## Amino acid concentrations in serum from human control patients in a pancreatic cancer cachexia study

Blood serum was collected through a tissue bank from adults undergoing abdominal surgery. This set comes from control patients without pancreatic cancer, in a study of cancer cachexia, the involuntary loss of skeletal muscle and fat in advanced disease. Free amino acids and related amines were quantified by targeted LC-MS/MS.

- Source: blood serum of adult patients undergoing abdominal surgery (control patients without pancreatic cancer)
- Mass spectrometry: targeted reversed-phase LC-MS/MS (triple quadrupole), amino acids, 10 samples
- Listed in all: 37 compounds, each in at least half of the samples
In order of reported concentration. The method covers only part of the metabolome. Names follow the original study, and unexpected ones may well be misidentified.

- Glutamine
- Alanine
- Glycine
- Valine
- Lysine
- Proline
- Leucine
- Threonine
- Serine
- Glutamic acid
- Ornithine
- Histidine
- Taurine
- Isoleucine
- Tyrosine
- Phenylalanine
- Arginine
- Cystine
- Asparagine
- Tryptophan
- Citrulline
- Methionine
- 2-Aminobutyric acid
- Hydroxyproline
- 3-Methylhistidine
- Ethanolamine
- Aspartic acid
- Phosphoethanolamine
- 1-Methylhistidine
- 3-Aminoisobutyric acid
- allo-Isoleucine
- beta-Alanine
- 2-Aminoadipic acid
- Sarcosine
- Hydroxylysine
- Cystathionine
- 4-Aminobutyric acid

Glutamine makes up the largest share, followed by alanine and glycine, matching the usual pattern of human circulating amino acids. Valine, lysine and proline come next, while the neurotransmitter 4-aminobutyric acid sits at the bottom.